**Mus musculus Carns1, Carnosine synthase 1**

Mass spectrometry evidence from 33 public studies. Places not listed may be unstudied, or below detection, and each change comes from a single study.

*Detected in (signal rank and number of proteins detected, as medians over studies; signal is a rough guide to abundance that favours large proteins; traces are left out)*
• triceps brachii muscle; no. 900 of 2000 (1 study)
• olfactory bulb; no. 1300 of 3200 (2 studies, 900 to 1700)
• skeletal muscle; no. 1900 of 4200 (4 studies, 470 to 4000)
• gastrocnemius muscle; no. 1800 of 3800 (4 studies, 1500 to 2700)
• sciatic nerve; no. 2600 of 6400 (5 studies, 600 to 3700)
• tibialis anterior muscle; no. 1900 of 2800 (1 study)
• quadriceps muscle; no. 2700 of 4700 (2 studies)
• muscle; no. 2400 of 3500 (1 study)
• dorsal root ganglion; no. 3600 of 7900 (3 studies, 2800 to 5200)
• forebrain; no. 4000 of 7600 (1 study)
• brain; no. 4100 of 7600 (5 studies, 2600 to 5200)
• astrocytes; no. 3700 of 5500 (1 study)
• heart; no. 4100 of 6000 (1 study)
• striatum; no. 5700 of 8800 (1 study)
• thalamus; no. 6000 of 8800 (1 study)
• liver; no. 6700 of 11000 (1 study)
• kidney; no. 6800 of 11000 (1 study)

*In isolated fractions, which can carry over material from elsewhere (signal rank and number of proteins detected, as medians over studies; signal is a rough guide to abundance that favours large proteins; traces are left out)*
• gastrocnemius muscle, soluble fraction; no. 820 of 4300 (1 study)

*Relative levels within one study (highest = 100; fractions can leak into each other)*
• brain 100, liver 38, kidney 35
• sciatic nerve 100, dorsal spinal cord 60, dorsal root ganglion 33, paw skin 17

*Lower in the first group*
• right ventricle of mice; Pkp2 conditional knockout vs control: 1.4× (n=5)
• sciatic nerve of C57BL/6J mice; 14-week-old vs 4-week-old females: 2.2× (n=3)
• sciatic nerve of 4-week-old male mice; spared nerve injury vs sham surgery, 14 days after: 1.5× (n=6)

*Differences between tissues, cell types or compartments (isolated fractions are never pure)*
• Mus musculus; dorsal spinal cord vs dorsal root ganglia: 1.8× higher (n=6)
• Mus musculus; kidney vs brain: 2.9× lower (n=2)
• Mus musculus; liver vs brain: 2.7× lower (n=2)